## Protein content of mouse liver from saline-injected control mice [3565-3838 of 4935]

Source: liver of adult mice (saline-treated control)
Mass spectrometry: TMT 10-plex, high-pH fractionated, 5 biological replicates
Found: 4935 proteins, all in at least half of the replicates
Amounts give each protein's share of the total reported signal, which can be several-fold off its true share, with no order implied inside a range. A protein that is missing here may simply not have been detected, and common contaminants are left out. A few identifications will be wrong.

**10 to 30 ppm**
Aak1 – AP2-associated protein kinase 1
Abcg8 – ATP-binding cassette sub-family G member 8
Abhd12 – Lysophosphatidylserine lipase ABHD12
Abhd4 – (Lyso)-N-acylphosphatidylethanolamine lipase
Adck1 – AarF domain-containing protein kinase 1
Adpgk – ADP-dependent glucokinase
Agpat5 – 1-acyl-sn-glycerol-3-phosphate acyltransferase epsilon
Aqp9 – Aquaporin-9
Arsa – Arylsulfatase A
Asap2 – Arf-GAP with SH3 domain, ANK repeat and PH domain-containing protein 2
Ascc1 – Activating signal cointegrator 1 complex subunit 1
B4galnt1 – Beta-1,4 N-acetylgalactosaminyltransferase 1
Bcap29 – B-cell receptor-associated protein 29
Bcas3 – BCAS3 microtubule associated cell migration factor
Brcc3 – Lys-63-specific deubiquitinase BRCC36
Bri3bp – BRI3-binding protein
Brix1 – Ribosome biogenesis protein BRX1 homolog
Cbr3 – Carbonyl reductase [NADPH] 3
Cd68 – Macrosialin
Cdc40 – Pre-mRNA-processing factor 17
Chil3 – Chitinase-like protein 3
Chm – Rab proteins geranylgeranyltransferase component A 1
Chmp6 – Charged multivesicular body protein 6
Clns1a – Methylosome subunit pICln
Cnn2 – Calponin-2
Cnot7 – CCR4-NOT transcription complex subunit 7
Commd9 – COMM domain-containing protein 9
Copz2 – Coatomer subunit zeta-2
Coq8b – Atypical kinase COQ8B, mitochondrial
Cox7a1 – Cytochrome c oxidase subunit 7A1, mitochondrial
Cpb2 – Carboxypeptidase B2
Cpd – Carboxypeptidase D
Cpsf1 – Cleavage and polyadenylation specificity factor subunit 1
Csnk1d/Csnk1e – Casein kinase I isoform delta
Cstf1 – Cleavage stimulation factor subunit 1
Ctps1 – CTP synthase 1
Ctps2 – CTP synthase 2
Cuta – Protein CutA
Cwf19l1 – CWF19-like protein 1
Cybc1 – Cytochrome b-245 chaperone 1
Dcn – Decorin
Dctn3 – Dynactin subunit 3
Dennd1a – DENN domain-containing protein 1A
Diaph2 – Protein diaphanous homolog 2
Dido1 – Death-inducer obliterator 1
Dnajb6 – DnaJ homolog subfamily B member 6
Dph5 – Diphthine methyl ester synthase
Dpysl3 – Dihydropyrimidinase-related protein 3
Dst – Dystonin
Dtnb – Dystrobrevin beta
Ebna1bp2 – Probable rRNA-processing protein EBP2
Eif4g3 – Eukaryotic translation initiation factor 4 gamma 3
Elmod2 – ELMO domain-containing protein 2
Elp4 – Elongator complex protein 4
Epb42 – Protein 4.2
Exoc3 – Exocyst complex component 3
Exoc6 – Exocyst complex component 6
Exosc1 – Exosome complex component CSL4
F12 – Coagulation factor XII
Fam25a – Protein FAM25A
Farp1 – FERM, ARHGEF and pleckstrin domain-containing protein 1
Fastkd2 – FAST kinase domain-containing protein 2, mitochondrial
Fcn1 – Ficolin-1
Fdx2 – Ferredoxin-2, mitochondrial
Fkbp9 – Peptidyl-prolyl cis-trans isomerase FKBP9
Gabpa – GA-binding protein alpha chain
Ggact – Gamma-glutamylaminecyclotransferase
Gimap8 – GTPase IMAP family member 8
Gmfg – Glia maturation factor gamma
Gprin3 – G protein-regulated inducer of neurite outgrowth 3
Gtpbp4 – GTP-binding protein 4
Hdgfl3 – Hepatoma-derived growth factor-related protein 3
Hfe – Hereditary hemochromatosis protein homolog
Hk3 – Hexokinase-3
Hnrnpdl – Heterogeneous nuclear ribonucleoprotein D-like
Ifi27l2b – Interferon alpha-inducible protein 27-like protein 2B
Inppl1 – Phosphatidylinositol 3,4,5-trisphosphate 5-phosphatase 2
Ipo11 – Importin-11
Isca1 – Iron-sulfur cluster assembly 1 homolog, mitochondrial
Isy1 – Pre-mRNA-splicing factor ISY1 homolog
Isyna1 – Inositol-3-phosphate synthase 1
Itch – E3 ubiquitin-protein ligase Itchy
Itfg1 – T-cell immunomodulatory protein
Itgb3 – Integrin beta-3
Jmy – Junction-mediating and -regulatory protein
Lamtor1 – Ragulator complex protein LAMTOR1
Lamtor5 – Ragulator complex protein LAMTOR5
Lias – Lipoyl synthase, mitochondrial
Lims1 – LIM and senescent cell antigen-like-containing domain protein 1
Lipe – Hormone-sensitive lipase
Lsg1 – Large subunit GTPase 1 homolog
Lyrm4 – LYR motif-containing protein 4
Mapt – Microtubule-associated protein tau
Mb – Myoglobin
Mblac2 – Acyl-coenzyme A thioesterase MBLAC2
Mcrip2 – MAPK regulated corepressor interacting protein 2
Mettl13 – eEF1A lysine and N-terminal methyltransferase
Mfap1b/Mfap1a – Microfibrillar-associated protein 1B
Mgmt – Methylated-DNA--protein-cysteine methyltransferase
Mlx – Max-like protein X
Mrps11 – Small ribosomal subunit protein uS11m
Mtco1 – Cytochrome c oxidase subunit 1
Ndc1 – Nucleoporin NDC1
Ndufaf3 – NADH dehydrogenase [ubiquinone] 1 alpha subcomplex assembly factor 3
Nelfb – Negative elongation factor B
Nid2 – Nidogen-2
Nudt16l1 – Tudor-interacting repair regulator protein
Nup35 – Nucleoporin NUP35
Nup85 – Nuclear pore complex protein Nup85
Oga – Protein O-GlcNAcase
Osgep – tRNA N6-adenosine threonylcarbamoyltransferase
Otud4 – OTU domain-containing protein 4
Otud6b – Deubiquitinase OTUD6B
Oxld1 – Oxidoreductase-like domain-containing protein 1
Paox – Peroxisomal N(1)-acetyl-spermine/spermidine oxidase
Pars2 – Probable proline--tRNA ligase, mitochondrial
Pds5a – Sister chromatid cohesion protein PDS5 homolog A
Pet100 – Protein PET100 homolog, mitochondrial
Pik3cb – Phosphatidylinositol 4,5-bisphosphate 3-kinase catalytic subunit beta isoform
Pin1 – Peptidyl-prolyl cis-trans isomerase NIMA-interacting 1
Pla2g12b – Group XIIB secretory phospholipase A2-like protein
Plekho2 – Pleckstrin homology domain-containing family O member 2
Polr2j – DNA-directed RNA polymerase II subunit RPB11
Ppp2r1b – Serine/threonine-protein phosphatase 2A 65 kDa regulatory subunit A beta isoform
Ppp4c – Serine/threonine-protein phosphatase 4 catalytic subunit
Ppp4r2 – Serine/threonine-protein phosphatase 4 regulatory subunit 2
Prg4 – Proteoglycan 4
Psph – Phosphoserine phosphatase
Ptpn1 – Tyrosine-protein phosphatase non-receptor type 1
Q91Z58 – Uncharacterized protein C6orf132 homolog
Rab8b – Ras-related protein Rab-8B
Ramac – RNA guanine-N7 methyltransferase activating subunit
Raver1 – Ribonucleoprotein PTB-binding 1
Rbm12 – RNA-binding protein 12
Rcc2 – Protein RCC2
Rcn3 – Reticulocalbin-3
Reep4 – Receptor expression-enhancing protein 4
Reps2 – RalBP1-associated Eps domain-containing protein 2
Rnf181 – E3 ubiquitin-protein ligase RNF181
Rnf20 – E3 ubiquitin-protein ligase BRE1A
S100a6 – Protein S100-A6
Saraf – Store-operated calcium entry-associated regulatory factor
Saysd1 – SAYSvFN domain-containing protein 1
Scfd2 – Sec1 family domain-containing protein 2
Sec61g – Protein transport protein Sec61 subunit gamma
Sh3gl1 – Endophilin-A2
Sigirr – Single Ig IL-1-related receptor
Sin3a – Paired amphipathic helix protein Sin3a
Slc25a17 – Peroxisomal membrane protein PMP34
Slc30a1 – Proton-coupled zinc antiporter SLC30A1
Slc30a9 – Proton-coupled zinc antiporter SLC30A9, mitochondrial
Slc44a2 – Choline transporter-like protein 2
Smap1 – Stromal membrane-associated protein 1
Smarca4 – SWI/SNF-related matrix-associated actin-dependent regulator of chromatin subfamily A member 4
Smarcd2 – SWI/SNF-related matrix-associated actin-dependent regulator of chromatin subfamily D member 2
Sms – Spermine synthase
Snx15 – Sorting nexin-15
Snx7 – Sorting nexin-7
Spast – Spastin
Sqstm1 – Sequestosome-1
Srp19 – Signal recognition particle 19 kDa protein
Stk24 – Serine/threonine-protein kinase 24
Stk3 – Serine/threonine-protein kinase 3
Supt4h1b/Supt4h1a – Transcription elongation factor SPT4-B
Sympk – Symplekin
Tbl1x – F-box-like/WD repeat-containing protein TBL1X
Tdrd3 – Tudor domain-containing protein 3
Timm29 – Mitochondrial import inner membrane translocase subunit Tim29
Tinagl1 – Tubulointerstitial nephritis antigen-like
Tlcd4 – TLC domain-containing protein 4
Tmbim6 – Bax inhibitor 1
Tmem106b – Transmembrane protein 106B
Tmem14c – Transmembrane protein 14C
Tmem209 – Transmembrane protein 209
Tmprss6 – Transmembrane protease serine 6
Tor1b – Torsin-1B
Trmt5 – tRNA (guanine(37)-N(1))-methyltransferase
Tsc2 – Tuberin
Tspo – Translocator protein
Txlng – Gamma-taxilin
Ubap2 – Ubiquitin-associated protein 2
Ube2g2 – Ubiquitin-conjugating enzyme E2 G2
Ubr5 – E3 ubiquitin-protein ligase UBR5
Ubxn6 – UBX domain-containing protein 6
Uqcc3 – Ubiquinol-cytochrome-c reductase complex assembly factor 3
Uqcc4 – Ubiquinol-cytochrome c reductase complex assembly factor 4
Use1 – Vesicle transport protein USE1
Usp16 – Ubiquitin carboxyl-terminal hydrolase 16
Vmp1 – Vacuole membrane protein 1
Wdr45b – WD repeat domain phosphoinositide-interacting protein 3
Xpo4 – Exportin-4
Yipf5 – Protein YIPF5
Ylpm1 – YLP motif-containing protein 1
Znf330 – Zinc finger protein 330
Znrf2 – E3 ubiquitin-protein ligase ZNRF2

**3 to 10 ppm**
Abcg5 – ATP-binding cassette sub-family G member 5
Acap2 – Arf-GAP with coiled-coil, ANK repeat and PH domain-containing protein 2
Ambra1 – Activating molecule in BECN1-regulated autophagy protein 1
Arap1 – Arf-GAP with Rho-GAP domain, ANK repeat and PH domain-containing protein 1
Atg2a – Autophagy-related protein 2 homolog A
Aven – Cell death regulator Aven
Ccdc50 – Coiled-coil domain-containing protein 50
Chmp2b – Charged multivesicular body protein 2b
Commd5 – COMM domain-containing protein 5
Commd7 – COMM domain-containing protein 7
Cox6a1 – Cytochrome c oxidase subunit 6A1, mitochondrial
Cstf3 – Cleavage stimulation factor subunit 3
Cyba – Cytochrome b-245 light chain
D17h6s53e – Uncharacterized protein C6orf47 homolog
Dctn5 – Dynactin subunit 5
Dock7 – Dedicator of cytokinesis protein 7
Ebag9 – Receptor-binding cancer antigen expressed on SiSo cells
Eml3 – Echinoderm microtubule-associated protein-like 3
Ensa – Alpha-endosulfine
F9 – Coagulation factor IX
Fbll1 – RNA 2'-O-methyltransferase FBLL1
Fchsd2 – F-BAR and double SH3 domains protein 2
Fhl3 – Four and a half LIM domains protein 3
Fmnl2 – Formin-like protein 2
Fmr1 – Fragile X messenger ribonucleoprotein 1
Gatad2b – Transcriptional repressor p66-beta
Ghdc – GH3 domain-containing protein
Golga7 – Golgin subfamily A member 7
Gpr107 – Protein GPR107
Heatr3 – HEAT repeat-containing protein 3
Hint3 – Adenosine 5'-monophosphoramidase HINT3
Itgal – Integrin alpha-L
Kctd10 – BTB/POZ domain-containing adapter for CUL3-mediated RhoA degradation protein 3
Larp7 – La-related protein 7
Map3k20 – Mitogen-activated protein kinase kinase kinase 20
Map4k4/Tnik – Mitogen-activated protein kinase kinase kinase kinase 4
Meak7 – MTOR-associated protein MEAK7
Mrpl18 – Large ribosomal subunit protein uL18m
Nanp – N-acylneuraminate-9-phosphatase
Napsa – Napsin-A
Ndufa11 – NADH dehydrogenase [ubiquinone] 1 alpha subcomplex subunit 11
Nop2 – 28S rRNA (cytosine-C(5))-methyltransferase
Nras – GTPase NRas
Peak1 – Inactive tyrosine-protein kinase PEAK1
Pes1 – Pescadillo homolog
Phactr4 – Phosphatase and actin regulator 4
Pip4k2a – Phosphatidylinositol 5-phosphate 4-kinase type-2 alpha
Plek – Pleckstrin
Pnkp – Bifunctional polynucleotide phosphatase/kinase
Polr2c – DNA-directed RNA polymerase II subunit RPB3
Pusl1 – tRNA pseudouridine synthase-like 1
Rab4b – Ras-related protein Rab-4B
Rdh10 – Retinol dehydrogenase 10
Rnf13 – E3 ubiquitin-protein ligase RNF13
Rnf14 – E3 ubiquitin-protein ligase RNF14
Rnf40 – E3 ubiquitin-protein ligase BRE1B
Rwdd4 – RWD domain-containing protein 4
Sema4g – Semaphorin-4G
Sf3b4 – Splicing factor 3B subunit 4
Slc25a25 – Mitochondrial adenyl nucleotide antiporter SLC25A25
St3gal1 – CMP-N-acetylneuraminate-beta-galactosamide-alpha-2,3-sialyltransferase 1
Tbc1d13 – TBC1 domain family member 13
Tep1 – Telomerase protein component 1
Tnrc6b – Trinucleotide repeat-containing gene 6B protein
Tomm6 – Mitochondrial import receptor subunit TOM6 homolog
Trex1 – Three-prime repair exonuclease 1
Trir – Telomerase RNA component interacting RNase
Trmt112 – Multifunctional methyltransferase subunit TRM112-like protein
Trmt6 – tRNA (adenine(58)-N(1))-methyltransferase non-catalytic subunit TRM6
Ttc9c – Tetratricopeptide repeat protein 9C
Ube2r2 – Ubiquitin-conjugating enzyme E2 R2
Usp33 – Ubiquitin carboxyl-terminal hydrolase 33
Vps4a – Vacuolar protein sorting-associated protein 4A
Wdr18 – WD repeat-containing protein 18
Wdr44 – WD repeat-containing protein 44
Wnk1 – Serine/threonine-protein kinase WNK1
Ythdc2 – 3'-5' RNA helicase YTHDC2
Zfand2b – AN1-type zinc finger protein 2B
Zfyve19 – Abscission/NoCut checkpoint regulator